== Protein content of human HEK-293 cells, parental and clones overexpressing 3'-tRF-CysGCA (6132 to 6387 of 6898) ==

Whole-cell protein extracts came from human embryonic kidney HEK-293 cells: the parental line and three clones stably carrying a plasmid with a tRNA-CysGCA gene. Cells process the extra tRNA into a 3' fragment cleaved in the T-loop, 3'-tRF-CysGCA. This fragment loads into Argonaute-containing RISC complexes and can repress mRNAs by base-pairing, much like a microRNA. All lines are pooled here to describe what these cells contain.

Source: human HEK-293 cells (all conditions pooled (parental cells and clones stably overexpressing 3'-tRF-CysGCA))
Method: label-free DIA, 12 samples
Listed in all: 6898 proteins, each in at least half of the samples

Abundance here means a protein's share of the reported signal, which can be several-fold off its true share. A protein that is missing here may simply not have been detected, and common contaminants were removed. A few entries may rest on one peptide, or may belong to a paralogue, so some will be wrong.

GPN-loop GTPase 2 (GPN2)  9.3 ppm
Palmitoyltransferase ZDHHC5 (ZDHHC5)  9.3 ppm
Homeobox and leucine zipper protein Homez (HOMEZ)  9.3 ppm
NF-kappa-B inhibitor-interacting Ras-like protein 2 (NKIRAS2)  9.3 ppm
Phospholipid transfer protein C2CD2L (C2CD2L)  9.3 ppm
Peptide chain release factor 1-like, mitochondrial (MTRF1L)  9.3 ppm
Secernin-3 (SCRN3)  9.3 ppm
Kidney mitochondrial carrier protein 1 (SLC25A30/SLC25A14)  9.2 ppm, found in 8 of 12
Exonuclease 1 (EXO1)  9.2 ppm
Steroid receptor RNA activator 1 (SRA1)  9.2 ppm
DNA-binding protein RFX5 (RFX5)  9.2 ppm
Sentrin-specific protease 1 (SENP1)  9.2 ppm
GRAM domain-containing protein 4 (GRAMD4)  9.2 ppm
Gamma-secretase subunit APH-1B (APH1B)  9.2 ppm, found in 11 of 12
Serine/Arginine-related protein 53 (RSRC1)  9.2 ppm
High mobility group nucleosome-binding domain-containing protein 4 (HMGN4)  9.1 ppm
40-kDa huntingtin-associated protein (F8A1)  9.1 ppm
Kinesin-like protein KIF15 (KIF15)  9.1 ppm
Zinc finger protein 574 (ZNF574)  9.1 ppm
Zinc finger protein 503 (ZNF503)  9.1 ppm, found in 10 of 12
Coiled-coil domain-containing protein R3HCC1L (R3HCC1L)  9.1 ppm
Ketohexokinase (KHK)  9.1 ppm, found in 10 of 12
Cystine/glutamate transporter (SLC7A11)  9.1 ppm
Rho guanine nucleotide exchange factor 11 (ARHGEF11)  9.1 ppm
Bromodomain and PHD finger-containing protein 3 (BRPF3)  9 ppm, found in 11 of 12
Cyclin-Y-like protein 1 (CCNYL1)  9 ppm
CCR4-NOT transcription complex subunit 4 (CNOT4)  9 ppm
BTB/POZ domain-containing protein KCTD15 (KCTD15)  9 ppm
Protein phosphatase 1 regulatory subunit 3D (PPP1R3D)  9 ppm
Phosphatidylethanolamine N-methyltransferase (PEMT)  9 ppm
Neuferricin (CYB5D2)  9 ppm
Ubiquitin carboxyl-terminal hydrolase 42 (USP42)  9 ppm
FAD-linked sulfhydryl oxidase ALR (GFER)  9 ppm
Probable RNA polymerase II nuclear localization protein SLC7A6OS (SLC7A6OS)  9 ppm
Ankyrin repeat and SOCS box protein 3 (ASB3)  9 ppm
Glutaminyl-peptide cyclotransferase (QPCT)  9 ppm, found in 11 of 12
Autophagy-related protein 13 (ATG13)  8.9 ppm
Afadin- and alpha-actinin-binding protein (SSX2IP)  8.9 ppm
Zinc finger and SCAN domain-containing protein 5B (ZSCAN5B)  8.9 ppm, found in 10 of 12
G-protein coupled receptor-associated sorting protein 2 (GPRASP2)  8.9 ppm, found in 11 of 12
Endosome/lysosome-associated apoptosis and autophagy regulator family member 2 (ELAPOR2)  8.9 ppm
DNA-binding protein SATB1 (SATB1)  8.9 ppm
Calcium release-activated calcium channel protein 1 (ORAI1)  8.9 ppm, found in 8 of 12
Arf-GAP with SH3 domain, ANK repeat and PH domain-containing protein 1 (ASAP1)  8.9 ppm
Zinc finger protein 316 (ZNF316)  8.9 ppm
Bcl-2-like protein 11 (BCL2L11)  8.9 ppm
Ubiquitin carboxyl-terminal hydrolase 1 (USP1)  8.9 ppm
Glycine amidinotransferase, mitochondrial (GATM)  8.8 ppm
Abscission/NoCut checkpoint regulator (ZFYVE19)  8.8 ppm
RB1-inducible coiled-coil protein 1 (RB1CC1)  8.8 ppm
ATPase family AAA domain-containing protein 5 (ATAD5)  8.8 ppm
Mediator of RNA polymerase II transcription subunit 31 (MED31)  8.8 ppm
KAT8 regulatory NSL complex subunit 3 (KANSL3)  8.8 ppm
Transcription initiation factor TFIID subunit 12 (TAF12)  8.8 ppm
rRNA methyltransferase 2, mitochondrial (MRM2)  8.8 ppm
NHS-like protein 3 (NHSL3)  8.8 ppm
Breast cancer metastasis-suppressor 1-like protein (BRMS1L)  8.7 ppm, found in 10 of 12
Sentrin-specific protease 6 (SENP6)  8.7 ppm
PAXIP1-associated glutamate-rich protein 1 (PAGR1)  8.7 ppm
Protein kish-B (TMEM167B)  8.7 ppm
Mitochondrial calcium uniporter regulator 1 (MCUR1)  8.7 ppm
Ras association domain-containing protein 8 (RASSF8)  8.7 ppm
Coiled-coil domain-containing protein 126 (CCDC126)  8.7 ppm, found in 11 of 12
AP-4 complex subunit epsilon-1 (AP4E1)  8.7 ppm, found in 11 of 12
Sorting nexin-30 (SNX30)  8.7 ppm
Sulfite oxidase, mitochondrial (SUOX)  8.7 ppm
Homeobox protein DLX-6 (DLX6)  8.7 ppm
Endophilin-A3 (SH3GL3)  8.6 ppm, found in 11 of 12
PR domain zinc finger protein 2 (PRDM2)  8.6 ppm
Formin-2 (FMN2)  8.6 ppm, found in 11 of 12
Zinc-regulated GTPase metalloprotein activator 1B (ZNG1B/ZNG1E/ZNG1F/…)  8.6 ppm
Sodium-independent sulfate anion transporter (SLC26A11)  8.6 ppm
ATR-interacting protein (ATRIP)  8.6 ppm, found in 10 of 12
Integrin alpha-7 (ITGA7)  8.6 ppm
Caspase-9 (CASP9)  8.6 ppm
Integrator complex subunit 12 (INTS12)  8.6 ppm
Nuclear receptor coactivator 6 (NCOA6)  8.6 ppm
Endosomal/lysosomal proton channel TMEM175 (TMEM175)  8.5 ppm, found in 8 of 12
NAD-dependent protein deacetylase sirtuin-3, mitochondrial (SIRT3)  8.5 ppm, found in 11 of 12
Cytoskeleton-associated protein 2-like (CKAP2L)  8.5 ppm
Exostosin-like 3 (EXTL3)  8.5 ppm
AarF domain-containing protein kinase 1 (ADCK1)  8.5 ppm
Ankyrin repeat domain-containing protein 13C (ANKRD13C)  8.5 ppm
Glutamine and serine-rich protein 1 (QSER1)  8.5 ppm
Cytosolic carboxypeptidase 1 (AGTPBP1)  8.5 ppm
Telomerase-binding protein EST1A (SMG6)  8.4 ppm
Roquin-1 (RC3H1)  8.4 ppm
Serine/threonine-protein kinase haspin (HASPIN)  8.4 ppm
Small VCP/p97-interacting protein (SVIP)  8.4 ppm
Ubiquitin-conjugating enzyme E2 J2 (UBE2J2)  8.4 ppm
Cyclin-dependent kinase 8 (CDK8)  8.4 ppm
Protein SPT2 homolog (SPTY2D1)  8.3 ppm
Frizzled-2 (FZD2/FZD7)  8.3 ppm
Leucine-rich repeat and calponin homology domain-containing protein 4 (LRCH4)  8.3 ppm
Tumor necrosis factor receptor superfamily member 10D (TNFRSF10D)  8.3 ppm
Serine/threonine-protein kinase D3 (PRKD3)  8.3 ppm
Histone-lysine N-methyltransferase SUV39H2 (SUV39H2)  8.3 ppm, found in 11 of 12
Carbonic anhydrase 13 (CA13)  8.3 ppm, found in 11 of 12
40S small subunit processome assembly factor 1 (FSAF1)  8.3 ppm
Raftlin (RFTN1)  8.3 ppm
TLC domain-containing protein 3A (TLCD3A)  8.3 ppm
Nuclear prelamin A recognition factor (NARF)  8.3 ppm
BLOC-2 complex member HPS3 (HPS3)  8.3 ppm
Beta-1,4-galactosyltransferase 1 (B4GALT1)  8.3 ppm
Nonsense-mediated mRNA decay factor SMG5 (SMG5)  8.3 ppm
Zinc finger Y-chromosomal protein (ZFY/ZFX)  8.2 ppm, found in 11 of 12
NEDD4-like E3 ubiquitin-protein ligase WWP2 (WWP2)  8.2 ppm
Rho guanine nucleotide exchange factor 16 (ARHGEF16)  8.2 ppm
Protein NATD1 (NATD1)  8.2 ppm
E3 ubiquitin-protein ligase UBR3 (UBR3)  8.2 ppm
Myocyte-specific enhancer factor 2A (MEF2A)  8.2 ppm
Dixin (DIXDC1)  8.2 ppm
Receptor expression-enhancing protein 3 (REEP3)  8.2 ppm
Protein KHNYN (KHNYN)  8.2 ppm
E3 SUMO-protein ligase ZBED1 (ZBED1)  8.2 ppm, found in 11 of 12
TBC1 domain family member 2B (TBC1D2B)  8.1 ppm
Tetraspanin-15 (TSPAN15)  8.1 ppm
Lethal(3)malignant brain tumor-like protein 2 (L3MBTL2)  8.1 ppm, found in 11 of 12
Cell division cycle-associated protein 2 (CDCA2)  8.1 ppm
Ankyrin repeat domain-containing protein SOWAHC (SOWAHC)  8.1 ppm
SAM and SH3 domain-containing protein 1 (SASH1)  8.1 ppm, found in 10 of 12
Mitogen-activated protein kinase kinase kinase kinase 3 (MAP4K3)  8.1 ppm
Protein lin-37 homolog (LIN37)  8.1 ppm
Peptidyl-glycine alpha-amidating monooxygenase (PAM)  8.1 ppm
BLOC-1-related complex subunit 6 (BORCS6)  8.1 ppm
Ribonuclease H1 (RNASEH1)  8 ppm
E3 ubiquitin-protein ligase LRSAM1 (LRSAM1)  8 ppm, found in 11 of 12
Biogenesis of lysosome-related organelles complex 1 subunit 6 (BLOC1S6)  8 ppm
Zinc finger protein 850 (ZNF850/ZNF345/ZFP28/…)  8 ppm, found in 11 of 12
E3 ubiquitin-protein ligase Praja-2 (PJA2)  8 ppm
Intraflagellar transport protein 74 homolog (IFT74)  8 ppm
Patatin-like phospholipase domain-containing protein 4 (PNPLA4)  8 ppm, found in 9 of 12
Eukaryotic translation initiation factor 4E type 3 (EIF4E3)  8 ppm
TGF-beta-activated kinase 1 and MAP3K7-binding protein 2 (TAB2)  8 ppm
Large ribosomal subunit protein bL33m (MRPL33)  8 ppm
Phospholipid-transporting ATPase IA (ATP8A1)  8 ppm, found in 11 of 12
DET1- and DDB1-associated protein 1 (DDA1)  8 ppm
Ubiquitin carboxyl-terminal hydrolase 30 (USP30)  7.9 ppm
Synaptotagmin-1 (SYT1)  7.9 ppm, found in 11 of 12
Neurobeachin (NBEA)  7.9 ppm
WD repeat domain-containing protein 83 (WDR83)  7.9 ppm, found in 9 of 12
KH homology domain-containing protein 4 (KHDC4)  7.9 ppm
Distal membrane-arm assembly complex protein 2 (DMAC2)  7.9 ppm
Protein EFR3 homolog B (EFR3B)  7.9 ppm
Archaemetzincin-2 (AMZ2)  7.9 ppm
Protein FAM83G (FAM83G)  7.9 ppm
Serine/threonine-protein kinase N3 (PKN3)  7.9 ppm
Sodium/potassium-transporting ATPase subunit alpha-3 (ATP1A3)  7.9 ppm
Mechanosensitive cation channel TMEM63A (TMEM63A)  7.9 ppm
Mitochondrial fission regulator 2 (MTFR2)  7.9 ppm
Spermatogenesis-associated protein 20 (SPATA20)  7.9 ppm
Nucleotidyltransferase MB21D2 (MB21D2)  7.9 ppm
tRNA dimethylallyltransferase (TRIT1)  7.8 ppm
General transcription factor IIH subunit 3 (GTF2H3)  7.8 ppm
CDP-diacylglycerol--glycerol-3-phosphate 3-phosphatidyltransferase, mitochondrial (PGS1)  7.8 ppm
Ral GTPase-activating protein subunit alpha-2 (RALGAPA2)  7.8 ppm, found in 11 of 12
Protrudin (ZFYVE27)  7.8 ppm
TLC domain-containing protein 4 (TLCD4)  7.8 ppm
Ribosomal protein uL24-like (RPL26L1)  7.8 ppm, found in 11 of 12
Forkhead box protein J3 (FOXJ3)  7.7 ppm
Retinitis pigmentosa 9 protein (RP9)  7.7 ppm
Peptidyl-prolyl cis-trans isomerase FKBP7 (FKBP7)  7.7 ppm, found in 8 of 12
Nexilin (NEXN)  7.7 ppm
WD repeat-containing protein WRAP73 (WRAP73)  7.7 ppm
COMM domain-containing protein 6 (COMMD6)  7.7 ppm
Polyamine-transporting ATPase 13A3 (ATP13A3)  7.7 ppm
Protein cordon-bleu (COBL)  7.7 ppm
Profilin-3 (PFN3)  7.7 ppm, found in 11 of 12
Phosphatidylinositide phosphatase SAC2 (INPP5F)  7.6 ppm
Microtubule cross-linking factor 2 (MTCL2)  7.6 ppm
Carboxypeptidase M (CPM)  7.6 ppm
Neogenin (NEO1)  7.6 ppm
TSC22 domain family protein 3 (TSC22D3)  7.6 ppm
Calcium uniporter regulatory subunit MCUb, mitochondrial (MCUB)  7.6 ppm
Single-stranded DNA-binding protein 4 (SSBP4)  7.6 ppm
Mitotic spindle assembly checkpoint protein MAD2B (MAD2L2)  7.6 ppm
Histone-lysine N-methyltransferase SMYD3 (SMYD3)  7.6 ppm
Transmembrane protein 59 (TMEM59)  7.6 ppm, found in 9 of 12
SH2B adapter protein 1 (SH2B1)  7.6 ppm
5-taurinomethyluridine-[tRNA] synthase subunit MTO1, mitochondrial (MTO1)  7.6 ppm
Centromere protein P (CENPP)  7.6 ppm
Ectodysplasin-A receptor-associated adapter protein (EDARADD)  7.6 ppm
Protein Mis18-beta (OIP5)  7.6 ppm
Ras-related protein Rab-38 (RAB38)  7.6 ppm
Kelch-like protein 42 (KLHL42)  7.6 ppm
Histone-lysine N-methyltransferase SETMAR (SETMAR)  7.5 ppm
Mediator of RNA polymerase II transcription subunit 22 (MED22)  7.5 ppm, found in 11 of 12
DNA-directed RNA polymerase I subunit RPA12 (POLR1H)  7.5 ppm
Uncharacterized protein KIAA1143 (KIAA1143)  7.5 ppm, found in 11 of 12
Filamin-binding LIM protein 1 (FBLIM1)  7.5 ppm
Choline/ethanolamine transporter FLVCR1 (FLVCR1)  7.5 ppm, found in 11 of 12
Large ribosomal subunit protein mL42 (MRPL42)  7.5 ppm
Paraneoplastic antigen Ma2 (PNMA2)  7.5 ppm, found in 10 of 12
Acyl-CoA-binding domain-containing protein 7 (ACBD7)  7.5 ppm, found in 11 of 12
Tubby-related protein 3 (TULP3)  7.4 ppm, found in 8 of 12
F-box only protein 38 (FBXO38)  7.4 ppm
Maturin (MTURN)  7.4 ppm
Alpha-tocopherol transfer protein-like (TTPAL)  7.4 ppm
Presenilin-associated rhomboid-like protein, mitochondrial (PARL)  7.4 ppm, found in 10 of 12
ER lumen protein-retaining receptor 3 (KDELR3)  7.4 ppm
DENN domain-containing protein 5B (DENND5B)  7.4 ppm
Protein-glutamine gamma-glutamyltransferase 2 (TGM2)  7.4 ppm, found in 11 of 12
Zinc finger protein 48 (ZNF48)  7.4 ppm, found in 11 of 12
F-box only protein 5 (FBXO5)  7.4 ppm
Tetratricopeptide repeat protein 21B (TTC21B)  7.4 ppm
ETS-related transcription factor Elf-1 (ELF1)  7.4 ppm
Interferon-stimulated 20 kDa exonuclease-like 2 (ISG20L2)  7.3 ppm, found in 10 of 12
AN1-type zinc finger protein 3 (ZFAND3)  7.3 ppm
H(+)/Cl(-) exchange transporter 5 (CLCN5)  7.3 ppm, found in 11 of 12
L-fucose kinase (FCSK)  7.3 ppm, found in 9 of 12
TBC1 domain family member 8B (TBC1D8B)  7.3 ppm
Uncharacterized protein KIAA1671 (KIAA1671)  7.3 ppm
Tax1-binding protein 3 (TAX1BP3)  7.2 ppm, found in 10 of 12
Cysteine-rich PDZ-binding protein (CRIPT)  7.2 ppm
KAT8 regulatory NSL complex subunit 1 (KANSL1)  7.2 ppm
Serine/threonine-protein kinase ULK1 (ULK1)  7.2 ppm
Sodium/hydrogen exchanger 6 (SLC9A6)  7.2 ppm
Tumor necrosis factor alpha-induced protein 2 (TNFAIP2)  7.2 ppm
H(+)/Cl(-) exchange transporter 4 (CLCN4/CLCN3/CLCN5)  7.2 ppm
NEDD4 family-interacting protein 1 (NDFIP1)  7.2 ppm
Histone deacetylase complex subunit SAP30L (SAP30L)  7.2 ppm
Tax1-binding protein 1 (TAX1BP1)  7.1 ppm
Protein ELYS (AHCTF1)  7.1 ppm
Peroxisomal membrane protein PEX13 (PEX13)  7.1 ppm
2-5A-dependent ribonuclease (RNASEL)  7.1 ppm
Rap guanine nucleotide exchange factor 6 (RAPGEF6)  7.1 ppm
Ubiquinol-cytochrome c reductase complex assembly factor 4 (UQCC4)  7.1 ppm, found in 11 of 12
Next to BRCA1 gene 1 protein (NBR1)  7.1 ppm
Serine/threonine-protein kinase Nek4 (NEK4)  7.1 ppm
Signal-induced proliferation-associated 1-like protein 2 (SIPA1L2)  7.1 ppm
Peptidyl-prolyl cis-trans isomerase C (PPIC)  7.1 ppm
GTP cyclohydrolase 1 (GCH1)  7 ppm
Protein phosphatase 1 regulatory subunit 12C (PPP1R12C)  7 ppm
Bis(5'-adenosyl)-triphosphatase (FHIT)  7 ppm
Forkhead box protein J2 (FOXJ2)  7 ppm
Follistatin-related protein 1 (FSTL1)  7 ppm
Mediator of RNA polymerase II transcription subunit 29 (MED29)  7 ppm
E3 ubiquitin-protein ligase RNF138 (RNF138)  7 ppm, found in 11 of 12
SLIT-ROBO Rho GTPase-activating protein 1 (SRGAP1)  7 ppm
Centromere protein O (CENPO)  7 ppm, found in 11 of 12
RUN and FYVE domain-containing protein 2 (RUFY2)  7 ppm
F-box only protein 11 (FBXO11)  7 ppm, found in 11 of 12
F-box only protein 21 (FBXO21)  6.9 ppm
Stromal cell-derived factor 2 (SDF2)  6.9 ppm
Chondroitin sulfate glucuronyltransferase (CHPF2)  6.9 ppm
Metal transporter CNNM4 (CNNM4)  6.9 ppm, found in 11 of 12
ATPase inhibitor, mitochondrial (ATP5IF1)  6.9 ppm
Protein YIPF1 (YIPF1)  6.9 ppm
Intraflagellar transport protein 81 homolog (IFT81)  6.9 ppm
Protein ABHD13 (ABHD13)  6.9 ppm
TBC domain-containing protein kinase-like protein (TBCK)  6.9 ppm
Acylphosphatase-1 (ACYP1)  6.9 ppm
Peptidyl-prolyl cis-trans isomerase FKBP14 (FKBP14)  6.9 ppm
Protein MMP24OS (MMP24OS)  6.9 ppm
Histone-lysine N-methyltransferase SETD1B (SETD1B)  6.8 ppm, found in 11 of 12
Proline/serine-rich coiled-coil protein 1 (PSRC1)  6.8 ppm